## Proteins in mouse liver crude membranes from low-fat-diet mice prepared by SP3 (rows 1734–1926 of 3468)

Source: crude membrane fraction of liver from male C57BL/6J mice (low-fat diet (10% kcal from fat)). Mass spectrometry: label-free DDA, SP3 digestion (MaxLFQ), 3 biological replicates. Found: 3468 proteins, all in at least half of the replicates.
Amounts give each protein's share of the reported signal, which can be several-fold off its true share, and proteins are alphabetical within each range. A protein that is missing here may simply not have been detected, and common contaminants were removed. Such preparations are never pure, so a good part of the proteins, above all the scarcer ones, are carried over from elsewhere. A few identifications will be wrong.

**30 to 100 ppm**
gene,protein name,known location
Aacs,Acetoacetyl-CoA synthetase,cytoplasm and cytosol
Aarsd1,Alanyl-tRNA editing protein Aarsd1,cytoplasm
Abcc3,ATP-binding cassette sub-family C member 3,basolateral cell membrane and basal cell membrane
Abhd3,Phospholipase ABHD3,membrane
Acnat1,Acyl-coenzyme A amino acid N-acyltransferase 1,peroxisome
Acsf3,"Malonate--CoA ligase ACSF3, mitochondrial",mitochondrion
Actn3,Alpha-actinin-3,
Actr1a,Alpha-centractin,cytoplasm and cytoskeleton
Adck5,Uncharacterized aarF domain-containing protein kinase 5,membrane
Adss2,Adenylosuccinate synthetase isozyme 2,cytoplasm and mitochondrion
Akr1c18,Aldo-keto reductase family 1 member C18,cytoplasm
Anxa11,Annexin A11,cytoplasm and melanosome
Ap1g1,AP-1 complex subunit gamma-1,Golgi and cytoplasmic vesicle
Ap2a1,AP-2 complex subunit alpha-1,cell membrane and membrane
Ap2s1,AP-2 complex subunit sigma,cell membrane and membrane
Apex1,DNA repair nuclease/redox regulator APEX1,nucleus and nucleolus
Apip,Methylthioribulose-1-phosphate dehydratase,cytoplasm
Apoa5,Apolipoprotein A-V,secreted and early endosome
Aprt,Adenine phosphoribosyltransferase,cytoplasm
Arl1,ADP-ribosylation factor-like protein 1,Golgi and membrane
Arpc5l,Actin-related protein 2/3 complex subunit 5-like protein,cytoplasm and cytoskeleton
Arsb,Arylsulfatase B,lysosome and cell surface
Atp13a1,Endoplasmic reticulum transmembrane helix translocase,endoplasmic reticulum
Atp1b3,Sodium/potassium-transporting ATPase subunit beta-3,apical cell membrane and basolateral cell membrane
Atp6v0c,V-type proton ATPase 16 kDa proteolipid subunit c,cytoplasmic vesicle and clathrin-coated vesicle membrane
Atp6v1e1,V-type proton ATPase subunit E 1,apical cell membrane and cytoplasmic vesicle
Bche,Cholinesterase,secreted
Bnip3,BCL2/adenovirus E1B 19 kDa protein-interacting protein 3,mitochondrion
Bpgm,Bisphosphoglycerate mutase,
Carhsp1,Calcium-regulated heat stable protein 1,cytoplasm and p-body
Cars1,"Cysteine--tRNA ligase, cytoplasmic",cytoplasm
Cd1d1,Antigen-presenting glycoprotein CD1d1,cell membrane and endosome membrane
Cds2,Phosphatidate cytidylyltransferase 2,endoplasmic reticulum
Cfh,Complement factor H,secreted
Cgn,Cingulin,cell junction and tight junction
Chchd1,Small ribosomal subunit protein mS37,mitochondrion and nucleus
Chp1,Calcineurin B homologous protein 1,nucleus and cytoplasm
Ckb,Creatine kinase B-type,cytoplasm and cytosol
Col6a2,Collagen alpha-2(VI) chain,secreted and extracellular space
Cops6,COP9 signalosome complex subunit 6,cytoplasm and nucleus
Cpq,Carboxypeptidase Q,endoplasmic reticulum and Golgi
Cryzl2,Quinone oxidoreductase-like protein 2,
Csrp1,Cysteine and glycine-rich protein 1,nucleus
Cxadr,Coxsackievirus and adenovirus receptor homolog,cell membrane and basolateral cell membrane
Dag1,Dystroglycan 1,secreted and extracellular space
Dazap1,DAZ-associated protein 1,cytoplasm and nucleus
Dctn1,Dynactin subunit 1,cytoplasm and cytoskeleton
Ddx6,Probable ATP-dependent RNA helicase DDX6,cytoplasm and p-body
Dgat1,Diacylglycerol O-acyltransferase 1,endoplasmic reticulum
Dmac1,Distal membrane-arm assembly complex protein 1,mitochondrion
Dync1i2,Cytoplasmic dynein 1 intermediate chain 2,cytoplasm and cytoskeleton
Eftud2,116 kDa U5 small nuclear ribonucleoprotein component,nucleus
Ehd1,EH domain-containing protein 1,recycling endosome membrane and early endosome membrane
Eif2a,Eukaryotic translation initiation factor 2A,
Elob,Elongin-B,nucleus
Emc8,ER membrane protein complex subunit 8,endoplasmic reticulum
Epn1,Epsin-1,cytoplasm and cell membrane
Eva1a,Protein eva-1 homolog A,endoplasmic reticulum and lysosome
Ewsr1,RNA-binding protein EWS,nucleus and cytoplasm
F2,Prothrombin,
Fcgr2,Low affinity immunoglobulin gamma Fc region receptor II,cell membrane and cytoplasm
G3bp2,Ras GTPase-activating protein-binding protein 2,cytoplasm and stress granule
Gaa,Lysosomal alpha-glucosidase,lysosome
Gadd45gip1,Large ribosomal subunit protein mL64,mitochondrion and nucleus
Gars1,Glycine--tRNA ligase,cytoplasm and mitochondrion
Ghitm,Growth hormone-inducible transmembrane protein,mitochondrion
Gmppb,Mannose-1-phosphate guanylyltransferase catalytic subunit beta,cytoplasm
Gnai3,Guanine nucleotide-binding protein G(i) subunit alpha-3,cytoplasm and cell membrane
Gnas,Guanine nucleotide-binding protein G(s) subunit alpha isoforms short,cell membrane
Gng5,Guanine nucleotide-binding protein G(I)/G(S)/G(O) subunit gamma-5,cell membrane
Gorasp2,Golgi reassembly-stacking protein 2,Golgi and endoplasmic reticulum
Gphn,Gephyrin,postsynaptic cell membrane and cell membrane
Gps1,COP9 signalosome complex subunit 1,cytoplasm and nucleus
Gstm4,Glutathione S-transferase Mu 4,cytoplasm
Gtf2b,Transcription initiation factor IIB,nucleus and chromosome
Hgsnat,Heparan-alpha-glucosaminide N-acetyltransferase,lysosome
Hmox2,Heme oxygenase 2,microsome membrane and endoplasmic reticulum
Hnrnpul2,Heterogeneous nuclear ribonucleoprotein U-like protein 2,nucleus
Ipo7,Importin-7,cytoplasm and nucleus
Jup,Junction plakoglobin,cell junction and adherens junction
Khsrp,Far upstream element-binding protein 2,nucleus and cytoplasm
Krt19,"Keratin, type I cytoskeletal 19",
Ldhb,L-lactate dehydrogenase B chain,cytoplasm and mitochondrion
Lgals3bp,Galectin-3-binding protein,secreted and extracellular space
Lima1,LIM domain and actin-binding protein 1,cytoplasm and cell junction
Lpp,Lipoma-preferred partner homolog,nucleus and cytoplasm
Lrrc47,Leucine-rich repeat-containing protein 47,
Lyplal1,Lysophospholipase-like protein 1,cytoplasm and cytosol
Magoh,Protein mago nashi homolog,nucleus and cytoplasm
Mapk1,Mitogen-activated protein kinase 1,cytoplasm and cytoskeleton
Mat2b,Methionine adenosyltransferase 2 subunit beta,
Mia2,Melanoma inhibitory activity protein 2,endoplasmic reticulum
Mmab,Corrinoid adenosyltransferase MMAB,mitochondrion
Mpv17,Mitochondrial inner membrane protein Mpv17,mitochondrion
Mrpl11,Large ribosomal subunit protein uL11m,mitochondrion
Mrpl2,Large ribosomal subunit protein uL2m,mitochondrion
Mrpl22,Large ribosomal subunit protein uL22m,mitochondrion
Mrpl24,Large ribosomal subunit protein uL24m,mitochondrion
Mrpl37,Large ribosomal subunit protein mL37,mitochondrion
Mrpl4,Large ribosomal subunit protein uL4m,mitochondrion
Mrpl46,Large ribosomal subunit protein mL46,mitochondrion
Mrpl48,Large ribosomal subunit protein mL48,mitochondrion
Mrps16,Small ribosomal subunit protein bS16m,mitochondrion
Mrps2,Small ribosomal subunit protein uS2m,mitochondrion
Mrps26,Small ribosomal subunit protein mS26,mitochondrion
Mrps28,Small ribosomal subunit protein bS1m,mitochondrion
Mrps34,Small ribosomal subunit protein mS34,mitochondrion
Mrps6,Small ribosomal subunit protein bS6m,mitochondrion
Mrrf,"Ribosome-recycling factor, mitochondrial",mitochondrion
Mthfs,5-formyltetrahydrofolate cyclo-ligase,cytoplasm
Myh11,Myosin-11,melanosome and cytoplasm
Myl3,Myosin light chain 3,
Myo6,Unconventional myosin-VI,Golgi and nucleus
Nap1l4,Nucleosome assembly protein 1-like 4,nucleus and cytoplasm
Nipsnap2,Protein NipSnap homolog 2,mitochondrion and cytoplasm
Nucks1,Nuclear ubiquitous casein and cyclin-dependent kinase substrate 1,nucleus and chromosome
Opa3,Optic atrophy 3 protein homolog,mitochondrion
P01878,Ig alpha chain C region,
Pabpn1,Polyadenylate-binding protein 2,cytoplasm and nucleus
Pafah1b1,Platelet-activating factor acetylhydrolase IB subunit beta,cytoplasm and cytoskeleton
Pcyt1a,Choline-phosphate cytidylyltransferase A,cytoplasm and cytosol
Pdcd5,Programmed cell death protein 5,
Pdlim1,PDZ and LIM domain protein 1,cytoplasm and cytoskeleton
Pdlim5,PDZ and LIM domain protein 5,postsynaptic density and presynapse
Pex19,Peroxisomal biogenesis factor 19,cytoplasm and peroxisome
Phpt1,14 kDa phosphohistidine phosphatase,cytoplasm
Phyhd1,Phytanoyl-CoA dioxygenase domain-containing protein 1,
Pi4ka,Phosphatidylinositol 4-kinase alpha,cytoplasm and cell membrane
Pip4k2c,Phosphatidylinositol 5-phosphate 4-kinase type-2 gamma,endoplasmic reticulum and cytoplasm
Pir,Pirin,nucleus and cytoplasm
Pitrm1,"Presequence protease, mitochondrial",mitochondrion
Pkp2,Plakophilin-2,nucleus and cell junction
Pmpca,Mitochondrial-processing peptidase subunit alpha,mitochondrion
Pnpt1,"Polyribonucleotide nucleotidyltransferase 1, mitochondrial",cytoplasm and mitochondrion
Ppm1b,Protein phosphatase 1B,cytoplasm and cytosol
Ppp1ca,Serine/threonine-protein phosphatase PP1-alpha catalytic subunit,cytoplasm and nucleus
Ppp6c,Serine/threonine-protein phosphatase 6 catalytic subunit,mitochondrion and cytoplasm
Prpsap2,Phosphoribosyl pyrophosphate synthase-associated protein 2,
Psmb10,Proteasome subunit beta type-10,cytoplasm and nucleus
Psme3,Proteasome activator complex subunit 3,nucleus and cytoplasm
Puf60,Poly(U)-binding-splicing factor PUF60,nucleus
Purb,Transcriptional regulator protein Pur-beta,nucleus
Rala,Ras-related protein Ral-A,cell membrane and cleavage furrow
Rangap1,Ran GTPase-activating protein 1,cytoplasm and nucleus
Rbbp9,Serine hydrolase RBBP9,
Rbm14,RNA-binding protein 14,nucleus and nucleolus
Rbm8a,RNA-binding protein 8A,nucleus and cytoplasm
Rnaset2a,Ribonuclease T2-A,secreted and lysosome
Rnpep,Aminopeptidase B,secreted
Rras,Ras-related protein R-Ras,cell membrane
Samhd1,Deoxynucleoside triphosphate triphosphohydrolase SAMHD1,nucleus and chromosome
Sar1a,Small COPII coat GTPase SAR1A,endoplasmic reticulum and Golgi
Sbds,Ribosome maturation protein SBDS,cytoplasm and nucleus
Scamp1,Secretory carrier-associated membrane protein 1,Golgi and recycling endosome membrane
Sec62,Translocation protein SEC62,endoplasmic reticulum
Selenof,Selenoprotein F,endoplasmic reticulum
Sepsecs,O-phosphoseryl-tRNA(Sec) selenium transferase,cytoplasm
Serping1,Plasma protease C1 inhibitor,secreted
Slc22a27,Solute carrier family 22 member 27,cell membrane
Slc26a1,Sulfate anion transporter 1,cell membrane and basolateral cell membrane
Slc29a1,Equilibrative nucleoside transporter 1,basolateral cell membrane and apical cell membrane
Slc39a7,Zinc transporter SLC39A7,endoplasmic reticulum and Golgi
Slc3a2,Amino acid transporter heavy chain SLC3A2,apical cell membrane and cell membrane
Slc6a13,Sodium- and chloride-dependent GABA transporter 2,cell membrane and basolateral cell membrane
Slco2b1,Solute carrier organic anion transporter family member 2B1,cell membrane and basal cell membrane
Slirp,"SRA stem-loop-interacting RNA-binding protein, mitochondrial",mitochondrion and nucleus
Smc1a,Structural maintenance of chromosomes protein 1A,nucleus and chromosome
Snu13,NHP2-like protein 1,nucleus and nucleolus
Snx6,Sorting nexin-6,early endosome membrane and cytoplasmic vesicle
Spryd4,SPRY domain-containing protein 4,
Srm,Spermidine synthase,
Srp54,Signal recognition particle subunit SRP54,nucleus and cytoplasm
Srsf7,Serine/arginine-rich splicing factor 7,nucleus and cytoplasm
Ssbp1,"Single-stranded DNA-binding protein, mitochondrial",mitochondrion
Tapbp,Tapasin,endoplasmic reticulum
Tcea1,Transcription elongation factor A protein 1,nucleus
Thrap3,Thyroid hormone receptor-associated protein 3,nucleus and nucleoplasm
Timm23,Mitochondrial import inner membrane translocase subunit Tim23,mitochondrion
Tlcd4,TLC domain-containing protein 4,membrane
Tm9sf4,Transmembrane 9 superfamily member 4,membrane and Golgi
Tmem109,Voltage-gated monoatomic cation channel TMEM109,nucleus and endoplasmic reticulum
Tmem120a,Transmembrane protein 120A,cell membrane and nucleus
Tmem214,Transmembrane protein 214,endoplasmic reticulum
Tmx1,Thioredoxin-related transmembrane protein 1,endoplasmic reticulum and mitochondrion
Tpm4,Tropomyosin alpha-4 chain,cytoplasm and cytoskeleton
Trim28,Transcription intermediary factor 1-beta,nucleus
U2af2,Splicing factor U2AF 65 kDa subunit,nucleus
Ube2g2,Ubiquitin-conjugating enzyme E2 G2,endoplasmic reticulum and lipid droplet
Ubxn1,UBX domain-containing protein 1,cytoplasm
Uchl3,Ubiquitin carboxyl-terminal hydrolase isozyme L3,cytoplasm
Ufd1,Ubiquitin recognition factor in ER-associated degradation protein 1,nucleus and cytoplasm
Vamp8,Vesicle-associated membrane protein 8,lysosome and late endosome membrane
Wars1,"Tryptophan--tRNA ligase, cytoplasmic",cytoplasm